Drosophila melanogaster Oxysterol-binding protein (CG15684)

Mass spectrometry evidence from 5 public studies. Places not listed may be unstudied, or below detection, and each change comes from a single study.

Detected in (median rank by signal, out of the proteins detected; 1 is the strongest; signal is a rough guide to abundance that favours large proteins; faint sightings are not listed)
* head	rank 1700 of 5100 (2 studies)

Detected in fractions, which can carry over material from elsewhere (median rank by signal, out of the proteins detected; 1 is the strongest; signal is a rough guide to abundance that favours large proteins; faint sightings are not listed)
* S2 cells, lipid droplets	rank 300 of 4100 (1 study)
* L2-4 cells, final pellet	rank 550 of 3300 (1 study)
* L2-4 cells, membranes	rank 910 of 3900 (1 study)
* Kc167 cells, nucleus	rank 920 of 3600 (1 study)